## Ankrd29 – Ankyrin repeat domain 29 in Rattus norvegicus

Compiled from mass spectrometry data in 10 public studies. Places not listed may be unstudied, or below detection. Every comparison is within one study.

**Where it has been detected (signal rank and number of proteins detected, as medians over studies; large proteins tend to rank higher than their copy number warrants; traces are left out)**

  cerebellar white matter [rank 1800 of 4900 (1 study)]
  cerebellum molecular layer [rank 2100 of 5100 (1 study)]
  trigeminal ganglion [rank 2200 of 4800 (1 study)]
  frontal cortex [rank 2600 of 5800 (2 studies, 2000 to 3200)]
  spinal cord [rank 3200 of 6700 (2 studies, 3100 to 3300)]
  hippocampus [rank 3500 of 8000 (3 studies, 3400 to 4900)]

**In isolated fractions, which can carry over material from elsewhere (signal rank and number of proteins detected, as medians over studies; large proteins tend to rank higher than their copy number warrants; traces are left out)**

  frontal cortex, synaptosomes [rank 1900 of 6700 (1 study)]
  INS-1E cells, nucleus [rank 2600 of 9300 (1 study)]

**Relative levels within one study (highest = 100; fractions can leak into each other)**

  fractions of INS-1E cells: nucleus 100, whole 6, cytoplasm 5, membranes 4

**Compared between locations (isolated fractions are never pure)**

  nucleus vs total lysate — Rattus norvegicus INS-1E cells — 15× higher (n=3)